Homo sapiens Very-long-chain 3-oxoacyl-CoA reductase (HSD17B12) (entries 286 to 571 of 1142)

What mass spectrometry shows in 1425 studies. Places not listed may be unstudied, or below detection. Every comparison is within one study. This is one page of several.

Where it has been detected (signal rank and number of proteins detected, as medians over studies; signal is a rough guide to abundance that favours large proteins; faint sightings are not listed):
thyroid; #570 of 2200 (1 study)
mature monocyte-derived dendritic cells; #750 of 3800 (1 study)
mature monocyte-derived dendritic cells (Homo sapiens with human herpesvirus 2); #750 of 3800 (1 study)
MelJuSo cells; #860 of 5000 (2 studies, 780 to 940)
colon mucosa; #740 of 3700 (4 studies, 620 to 920)
SaOS-2 cells; #1000 of 7000 (1 study)
gingival fibroblasts (Homo sapiens with Human alphaherpesvirus 1); #880 of 5200 (1 study)
SKOV3-IP1 cells; #970 of 6300 (1 study)
brain; #860 of 4900 (4 studies, 600 to 1100)
sonicate fluid; #640 of 2700 (1 study)
paraganglioma; #720 of 3500 (1 study)
teratoma; #720 of 3400 (1 study)
293T cells; #900 of 5400 (2 studies, 640 to 1200)
midbrain organoids; #810 of 4400 (2 studies, 260 to 1400)
meningioma; #500 of 1600 (2 studies, 390 to 600)
olfactory neuroepithelial cells; #670 of 2900 (1 study)
breast; #810 of 4200 (4 studies, 580 to 1200)
germinal vesicle oocytes; #970 of 6000 (1 study)
Ewing sarcoma xenograft tumors (Homo sapiens with Mus musculus); #940 of 5600 (1 study)
pancreatic ductal adenocarcinoma cells; #480 of 1400 (1 study)
HFFF2 cells (Homo sapiens with Human betaherpesvirus 5); #1000 of 6800 (1 study)
HSMM-C3 cells; #800 of 4100 (1 study)
aortic endothelial cells; #980 of 6100 (2 studies, 590 to 1400)
hippocampal graft (Homo sapiens with Mus musculus); #1100 of 7600 (1 study)
kidney cortex; #860 of 4600 (2 studies, 810 to 900)
HEK293T cells; #920 of 5400 (44 studies, middle half 710 to 1200)
RKO cells; #910 of 5200 (9 studies, middle half 790 to 1100)
mobilized peripheral blood CD34+ cells; #1100 of 8300 (1 study)
left atrium; #920 of 5300 (1 study)
lung adenocarcinoma cells; #1100 of 7100 (2 studies, 750 to 1400)
urothelial tumoroids; #780 of 3800 (1 study)
mitral valve; #690 of 3000 (1 study)
U-87 MG cells; #910 of 5200 (4 studies, 350 to 1500)
red blood cells; #300 of 550 (1 study)
PNT1A cells; #930 of 5300 (1 study)
OPM-2 cells; #1200 of 8100 (1 study)
H226 cells; #720 of 3100 (1 study)
HepaRG cells; #600 of 2200 (3 studies, 520 to 1100)
2-cell embryo; #1000 of 6100 (1 study)
VCaP cells; #1000 of 6300 (2 studies, 920 to 1100)
arterial media; #340 of 670 (1 study)
OE19 cells; #740 of 3200 (1 study)
BLM cells; #1100 of 7700 (1 study)
neural stem cells; #1200 of 8400 (2 studies, 880 to 1500)
NT2 cells; #1000 of 6100 (2 studies, 670 to 1400)
carotid atherosclerotic plaque; #720 of 3000 (2 studies, 560 to 880)
JJN-3 cells; #1200 of 8400 (1 study)
synovial membrane; #1100 of 7000 (1 study)
Panc-1 cells; #1000 of 6200 (6 studies, 410 to 1500)
fibroblasts (Homo sapiens with Human betaherpesvirus 5); #1100 of 6900 (1 study)
WaGa cells (Homo sapiens with Merkel cell polyomavirus); #850 of 4200 (1 study)
KG-1a cells; #1000 of 6000 (1 study)
RS4;11 cells; #1000 of 5800 (1 study)
HAP1 cells; #1100 of 7000 (12 studies, middle half 830 to 1300)
pericytes; #1100 of 6500 (1 study)
exocrine pancreas parenchyma; #660 of 2500 (1 study)
pancreatic duct-like organoids; #950 of 5200 (2 studies, 490 to 1400)
prefrontal cortex; #930 of 4900 (2 studies, 760 to 1100)
blood platelets; #670 of 2600 (4 studies, 420 to 860)
podocytes; #680 of 2700 (2 studies, 630 to 740)
293T cells (Homo sapiens with Severe acute respiratory syndrome coronavirus 2); #1200 of 7600 (1 study)
H4 cells; #950 of 5100 (1 study)
Hep3B2.1-7 cells; #1100 of 6600 (1 study)
chronic lymphocytic leukemia cells; #830 of 3800 (3 studies, 820 to 1200)
HT-1080 cells; #950 of 5000 (5 studies, 750 to 1600)
temporal artery; #870 of 4200 (1 study)
A549 cells; #1100 of 6200 (32 studies, middle half 840 to 1200)
HFFF-TERT fibroblasts (Homo sapiens with human cytomegalovirus); #1000 of 5800 (1 study)
cortical organoids; #940 of 4900 (4 studies, 490 to 1500)
HaCaT cells; #940 of 4900 (6 studies, 370 to 1900)
RMG-1 cells; #680 of 2500 (1 study)
ileum; #800 of 3500 (1 study)
air-liquid interface bronchial epithelial cultures (Homo sapiens with Rhinovirus C); #590 of 1900 (1 study)
HBLAK cells; #660 of 2400 (1 study)
MUTZ-3 cells; #880 of 4200 (1 study)
colon; #900 of 4300 (8 studies, middle half 800 to 950)
MV4-11 cells; #1100 of 6300 (6 studies, 450 to 1200)
hepatocyte-like cells; #780 of 3300 (1 study)
glioblastoma cells; #970 of 5000 (6 studies, 530 to 1800)
A549-ACE2 cells (Homo sapiens with Severe acute respiratory syndrome-related coronavirus); #1000 of 5700 (1 study)
H1944 cells; #710 of 2700 (1 study)
SK-N-BE(2) cells; #1100 of 6600 (2 studies, 1000 to 1200)
bone marrow plasma cells; #970 of 4900 (2 studies, 670 to 1300)
MDA-MB-231 cells; #910 of 4300 (34 studies, middle half 690 to 1100)
HL-60 cells; #930 of 4600 (6 studies, 600 to 1500)
GAMG cells; #1200 of 7000 (2 studies, 760 to 1500)
A549-hACE2 cells; #1100 of 6700 (1 study)
OSU-CLL cells; #400 of 840 (1 study)
KG-1 cells; #1100 of 6000 (1 study)
RC-K8 cells; #1200 of 7800 (1 study)
A549 cells (Homo sapiens with Simian adenovirus Y25 with Severe acute respiratory syndrome coronavirus 2); #1100 of 6400 (1 study)
CD8+ CAR-T cells; #1100 of 6400 (1 study)
kidney endothelial cells; #1300 of 8500 (1 study)
A375 cells; #1100 of 5900 (14 studies, middle half 740 to 1700)
A549-hACE2 cells (Homo sapiens with Severe acute respiratory syndrome coronavirus 2); #1100 of 6700 (1 study)
low-grade serous ovarian carcinoma cell lines; #1000 of 5500 (1 study)
HPNE cells; #990 of 4900 (1 study)
intermediate monocytes; #900 of 4100 (1 study)
CD34+ bone marrow cells; #900 of 4100 (1 study)
NT2-D1 cells; #980 of 4800 (1 study)
monocytes (Homo sapiens with Zika virus); #750 of 2800 (1 study)
A549-ACE2 cells (Homo sapiens with Severe acute respiratory syndrome coronavirus 2); #1100 of 5700 (3 studies, 600 to 1700)
MNT-1 cells; #1100 of 5800 (2 studies, 580 to 1600)
MM6 cells; #1100 of 5900 (1 study)
colorectal adenoma; #1000 of 5200 (2 studies, 940 to 1100)
SKM-1 cells; #1100 of 6000 (1 study)
U251 cells; #1000 of 5400 (3 studies, 1000 to 1100)
SeAx cells; #840 of 3500 (1 study)
right atrium; #1000 of 5200 (2 studies)
NCI-H838 cells; #800 of 3100 (1 study)
brain microvascular endothelial cells; #1000 of 4900 (5 studies, 820 to 1100)
HMy2.C1R cells; #1300 of 7700 (1 study)
THP-1 cells (Homo sapiens with Mycobacterium marinum); #790 of 3100 (1 study)
Caco-2 cells (Homo sapiens with Severe acute respiratory syndrome coronavirus 2); #1000 of 5100 (4 studies, 650 to 1200)
A549-ACE2 cells; #1100 of 5700 (3 studies, 610 to 1600)
HGEK-16 gingival keratinocytes (Homo sapiens with Aggregatibacter actinomycetemcomitans); #830 of 3300 (1 study)
Mono-Mac-6 cells; #1100 of 6000 (1 study)
cytotrophoblast progenitor cells; #780 of 2900 (1 study)
BEAS-2B cells; #1000 of 5100 (2 studies, 880 to 1200)
CD4+ T cells; #1300 of 7700 (3 studies, 410 to 1400)
MM.1S cells; #1100 of 5600 (8 studies, middle half 650 to 1300)
HEK293A cells; #970 of 4400 (1 study)
LP-1 cells; #1300 of 8100 (1 study)
mesenchymal stem cells; #1000 of 4800 (4 studies, 260 to 4200)
cardiac organoids; #1100 of 5200 (2 studies, 880 to 1300)
HFFF2 cells; #1200 of 6700 (1 study)
MDA-MB-435 cells; #670 of 2000 (1 study)
iPSC-derived astrocytes (Homo sapiens with JC polyomavirus); #1300 of 7600 (1 study)
pancreatic stroma; #670 of 2000 (1 study)
placental villi (Homo sapiens with Zika virus); #840 of 3200 (1 study)
medulla oblongata; #800 of 2900 (1 study)
iPSC-derived cardiomyocytes; #1000 of 4600 (8 studies, middle half 850 to 1200)
HMEC-1 cells; #860 of 3300 (1 study)
MRC-5 cells; #1000 of 4700 (2 studies, 800 to 1300)
fibroblasts; #1100 of 5700 (6 studies, 390 to 2100)
LS174T cells; #1000 of 4700 (2 studies, 310 to 1800)
pancreatic stellate cells; #980 of 4200 (1 study)
platelets; #870 of 3300 (6 studies, 520 to 1100)
HPAC cells; #990 of 4300 (2 studies, 760 to 1200)
MFM223 and MDA-MB-231 cells; #1300 of 6900 (1 study)
urothelial tumor cells; #920 of 3700 (1 study)
foreskin fibroblasts; #830 of 3000 (3 studies, 580 to 2300)
HGEK-16 gingival keratinocytes (Homo sapiens with Aggregatibacter aphrophilus); #870 of 3300 (1 study)
SW1990 cells; #1300 of 7000 (1 study)
NB1 cells; #1400 of 8300 (2 studies, 940 to 1800)
left ventricle; #1100 of 5000 (5 studies, 700 to 1600)
heart; #800 of 2800 (5 studies, 540 to 1500)
peripheral blood leukocytes; #970 of 4100 (1 study)
AMO-1 cells; #1100 of 5300 (1 study)
visceral adipose tissue; #740 of 2400 (2 studies, 550 to 930)
ML-2 cells; #1200 of 5800 (1 study)
cerebral cortex; #1100 of 5500 (5 studies, 710 to 1600)
CHLA-266 cells; #800 of 2700 (1 study)
liver endothelial cells; #1400 of 8400 (1 study)
amnion; #710 of 2100 (1 study)
coronary artery smooth muscle cells; #930 of 3600 (2 studies, 860 to 1000)
MKL-1 cells (Homo sapiens with Merkel cell polyomavirus); #980 of 3900 (1 study)
neural progenitor cells; #1200 of 5700 (5 studies, 1100 to 1500)
temporal lobe; #960 of 3800 (1 study)
HGEK-16 gingival keratinocytes (Homo sapiens with Aggregatibacter aphrophilus with Aggregatibacter actinomycetemcomitans); #900 of 3300 (1 study)
PeTa cells; #950 of 3700 (1 study)
Ramos cells; #1100 of 4500 (5 studies, 500 to 1200)
DLD-1 cells; #1100 of 4600 (7 studies, 400 to 1900)
substantia nigra; #1100 of 5000 (2 studies, 820 to 1400)
SET-2 cells; #1200 of 5900 (1 study)
PLB-985 cells; #1200 of 5900 (1 study)
LNCaP-abl cells; #680 of 1900 (1 study)
bone marrow stromal stem cells; #960 of 3700 (1 study)
Huh7 cells (Homo sapiens with Severe acute respiratory syndrome coronavirus 2); #1200 of 5900 (2 studies, 910 to 1500)
bronchoalveolar lavage fluid; #1100 of 4600 (1 study)
Panc 10.05 cells; #1200 of 5500 (1 study)
HCT116 cells; #1200 of 5600 (30 studies, middle half 920 to 1500)
fibroblastic foci; #820 of 2700 (1 study)
HFFF-TERT fibroblasts; #1300 of 6900 (2 studies, 1100 to 1500)
lymphoblastoid cells; #950 of 3600 (2 studies, 900 to 1000)
iPSC-derived retinal pigment epithelium; #1400 of 7600 (1 study)
lung; #920 of 3400 (9 studies, middle half 760 to 980)
skin; #870 of 3000 (11 studies, middle half 760 to 1300)
A-498 cells; #1200 of 5300 (2 studies, 1100 to 1200)
lung endothelial cells; #1500 of 8500 (1 study)
iPSC-derived neuronal cells; #1400 of 7600 (1 study)
lung tumor; #1100 of 4700 (5 studies, 700 to 1200)
AML cells; #1200 of 5800 (4 studies, 630 to 2000)
2102Ep cells; #910 of 3200 (1 study)
muscle-tendon tissue; #880 of 3000 (1 study)
HFFF-TERT fibroblasts (Homo sapiens with Vaccinia virus); #1300 of 6900 (2 studies, 1200 to 1500)
brain endothelial cells; #1500 of 8500 (1 study)
nasal epithelium ALI culture (Homo sapiens with Severe acute respiratory syndrome coronavirus 2); #1100 of 4300 (1 study)
ReN-derived astrocytes; #780 of 2300 (1 study)
A1847 cells; #1100 of 4400 (1 study)
colon cancer cells; #1300 of 6100 (1 study)
placental villi; #930 of 3200 (1 study)
prostate; #830 of 2500 (3 studies, 760 to 1500)
iPSC-derived midbrain progenitor cells; #1300 of 6700 (1 study)
OV81.2 cells; #1400 of 7200 (1 study)
HGEK-16 gingival keratinocytes; #910 of 3100 (1 study)
iPSC-derived myoblasts; #1200 of 5700 (1 study)
cerebellum; #1000 of 3700 (5 studies, 400 to 1500)
Capan-2 cells; #1000 of 3700 (2 studies, 550 to 1500)
Flp-In 293 cells; #1400 of 7700 (1 study)
AC16 cells; #1300 of 6500 (2 studies, 790 to 1900)
SiHa cells (Homo sapiens with Human papillomavirus type 16); #1000 of 3900 (1 study)
distal colon; #660 of 1600 (1 study)
proximal colon; #660 of 1600 (1 study)
thyroid gland; #1100 of 4100 (2 studies, 950 to 1200)
MRC-5 cells (Homo sapiens with Simian adenovirus Y25 with Severe acute respiratory syndrome coronavirus 2); #1300 of 5900 (1 study)
blood outgrowth endothelial cells; #1500 of 8300 (1 study)
urinary bladder; #930 of 3100 (2 studies, 900 to 970)
iPSC-derived cortical neurons; #1200 of 5500 (2 studies, 1200 to 1300)
frontal lobe; #920 of 3000 (1 study)
22Rv1 cells; #1200 of 5100 (8 studies, middle half 740 to 2200)
epidermis; #730 of 1900 (3 studies, 640 to 1200)
bronchial epithelial cells; #1000 of 3700 (3 studies, 910 to 1600)
EOL-1 cells; #1300 of 5900 (1 study)
interventricular septum; #1300 of 5400 (1 study)
nasal epithelium ALI culture; #1100 of 4300 (1 study)
parietal cortex; #1000 of 3700 (1 study)
kidney; #950 of 3100 (8 studies, middle half 680 to 1200)
SQ20B cells; #970 of 3200 (1 study)
uterosacral ligament; #500 of 870 (1 study)
LNCaP AI cells; #1400 of 6700 (1 study)
infrarenal aorta; #830 of 2300 (1 study)
WI-38 cells; #860 of 2500 (1 study)
LM3 cells; #1200 of 5300 (1 study)
HFF-1 cells (Homo sapiens with Monkeypox virus); #950 of 3000 (1 study)
trophoblast stem cells; #1200 of 5200 (2 studies, 560 to 1900)
kidney organoids; #1100 of 3800 (2 studies, 920 to 1200)
head and neck squamous cell carcinoma tumor; #1700 of 9200 (1 study)
esophagus; #910 of 2800 (6 studies, 340 to 1600)
trophectoderm stem cells; #960 of 3000 (1 study)
OVCAR-8 cells; #1400 of 6000 (3 studies, 1200 to 1400)
vertebra; #1300 of 5700 (1 study)
intrahepatic cholangiocarcinoma cell lines; #900 of 2700 (1 study)
skin fibroblasts; #1100 of 4100 (9 studies, middle half 930 to 1800)
SK-MEL-239 cells; #1200 of 4700 (1 study)
occipital artery; #1100 of 4200 (1 study)
SH-SY5Y cells; #1500 of 7300 (14 studies, middle half 1100 to 2100)
ERα-CALUX cells; #1200 of 4700 (1 study)
entorhinal cortex; #1200 of 4800 (1 study)
frontal cortex; #1100 of 3900 (4 studies, 870 to 3300)
bone marrow; #1100 of 3800 (2 studies, 930 to 1300)
SK-N-BE(2) cells (Homo sapiens with Human alphaherpesvirus 3); #1300 of 5600 (1 study)
TIG-3 cells; #1500 of 6700 (1 study)
terminal ileum; #700 of 1500 (1 study)
telencephalic organoids; #1400 of 5900 (1 study)
KGN cells; #1200 of 4100 (3 studies, 850 to 1400)
MO3.13 cells; #740 of 1700 (3 studies, 610 to 1100)
cerebellar cortex; #700 of 1500 (1 study)
honeycomb cyst airway; #1100 of 3500 (1 study)
SK-BR-3 cells; #1400 of 5600 (3 studies, 820 to 3300)
SNU-423 cells; #1500 of 6600 (1 study)
UT-7 cells; #1400 of 5900 (1 study)
pancreatic islets; #1200 of 4700 (3 studies, 870 to 1700)
high-grade glioma; #1100 of 3500 (2 studies, 550 to 1600)
peripheral blood mononuclear cells; #1400 of 5900 (5 studies, 1000 to 1600)
JHOC-5 cells; #1500 of 6900 (2 studies, 660 to 2400)
left ventricle myocardium; #970 of 2700 (2 studies, 760 to 1200)
SD-1 cells; #1400 of 5700 (1 study)
bone marrow stromal cells; #990 of 2800 (2 studies, 770 to 1200)
LX-2 cells; #1600 of 7300 (2 studies, 1400 to 1800)
stem cell-derived cardiomyocyte aggregates; #1200 of 4000 (1 study)
acute myeloid leukemia cells; #1200 of 4300 (1 study)
OCI-Ly1 cells; #1700 of 7900 (1 study)
A549 cells (Homo sapiens with Severe acute respiratory syndrome coronavirus 2); #1200 of 4100 (4 studies, 690 to 1600)
SK-OV-3 cells; #1300 of 4800 (3 studies, 1100 to 2700)
HEK293T cells (Homo sapiens with Severe acute respiratory syndrome coronavirus 2); #1400 of 5200 (1 study)
CD34+ hematopoietic stem/progenitor cells; #1600 of 7000 (1 study)
infected red blood cells (Plasmodium falciparum with Homo sapiens); #820 of 1900 (1 study)
786-O cells; #570 of 920 (2 studies, 94 to 1100)
BPH1 cells; #750 of 1600 (1 study)
lentoid bodies; #1800 of 8700 (1 study)
neuroblastoma cells; #1200 of 3800 (1 study)
SCC13 cells; #1300 of 4400 (1 study)
SUIT-2.028 cells; #800 of 1700 (1 study)
Huh7 cells (Homo sapiens with Dengue virus); #820 of 1800 (1 study)
SNU-C5 cells (Homo sapiens with Escherichia coli); #1800 of 9100 (1 study)
lens; #600 of 980 (1 study)
NB4 cells; #1400 of 4900 (2 studies, 1300 to 1400)
epiretinal membrane; #650 of 1200 (1 study)
occipital cortex; #1200 of 3800 (1 study)
epithelium overlying fibroblastic foci; #970 of 2500 (1 study)
pelvis; #1400 of 5400 (1 study)
HCCLM3 cells; #1500 of 5800 (1 study)
myocardium; #1000 of 2800 (1 study)
astrocytes; #1200 of 4000 (3 studies, 470 to 1300)
SGBS preadipocytes; #990 of 2600 (1 study)